== P antigen family member 1 (PAGE1), Homo sapiens [O75459] ==

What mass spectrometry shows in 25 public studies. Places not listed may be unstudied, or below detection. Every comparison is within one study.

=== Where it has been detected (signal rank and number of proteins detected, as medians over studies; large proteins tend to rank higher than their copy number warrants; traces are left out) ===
RPMI 8226 cells  rank 500 of 4900 (1 study)
LS174T cells  rank 530 of 3500 (1 study)
OMM2.3 cells  rank 580 of 3300 (1 study)
LM3 cells  rank 750 of 5300 (1 study)
OMM2.5 cells  rank 1200 of 3400 (1 study)
1321N1 cells  rank 2300 of 11000 (1 study)
K562 cells  rank 2500 of 7100 (11 studies, middle half 2200 to 4400)
prostate cancer cells  rank 3200 of 9600 (1 study)
pancreatic stellate cells  rank 2100 of 4200 (1 study)
MDA-MB-468 cells  rank 3600 of 11000 (1 study)
A375R cells  rank 3500 of 5600 (1 study)
LS180 cells  rank 5100 of 11000 (1 study)

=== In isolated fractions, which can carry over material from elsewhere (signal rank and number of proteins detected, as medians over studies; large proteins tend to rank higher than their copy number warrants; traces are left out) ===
UL3 cells, acid-soluble proteins  rank 84 of 340 (1 study)

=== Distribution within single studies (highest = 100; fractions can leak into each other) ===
K562 cells 100

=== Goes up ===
BRAF-inhibitor-resistant A375R vs parental A375, both DMSO-treated, in BRAF-inhibitor-resistant human A375R melanoma cells selected with PLX4032 vs human A375 melanoma cells: quantified only in A375R DMSO (n=4)

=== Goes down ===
gefitinib (48 h) vs untreated, both with BCL6 siRNA, in human A431 epidermoid carcinoma cells: 1.4x (n=3)
TM9SF2 knockdown vs non-targeting shRNA control, in human H460 lung cancer cells: 2.7x (n=3)
PMA vs untreated, in SNORD91A-inactivated cells, in human K562 cells with SNORD91A gene inactivated: 1.5x (n=4)
10 nM R1881 vs ethanol vehicle, in human LNCaP cells grown in charcoal-stripped serum medium: 1.8x (n=3)